Title: DPM1 Dolichol-phosphate mannosyltransferase subunit 1 in Bos taurus

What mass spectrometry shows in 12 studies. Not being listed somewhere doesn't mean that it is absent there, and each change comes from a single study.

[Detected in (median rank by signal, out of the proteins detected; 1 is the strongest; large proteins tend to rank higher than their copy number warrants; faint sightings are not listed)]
- 4-6 cell embryo	rank 430 of 1600 (1 study)
- 8-12 cell embryo	rank 420 of 1600 (1 study)
- embryo	rank 490 of 1700 (1 study)
- myoblasts	rank 970 of 4800 (1 study)
- blastocyst	rank 690 of 2200 (2 studies, 580 to 800)
- granulosa cells	rank 1100 of 4100 (1 study)
- cumulus cells	rank 910 of 2100 (1 study)
- anterior pituitary	rank 1500 of 3800 (1 study)
- milk somatic cells	rank 990 of 1500 (1 study)
- kidney	rank 2000 of 5200 (1 study)
- sperm	rank 1600 of 2500 (1 study)
- MDBK cells	rank 2000 of 3100 (1 study)
- MDBK cells (Bos taurus with Caprine alphaherpesvirus 1)	rank 2100 of 3100 (1 study)
- testis	rank 2500 of 4400 (1 study)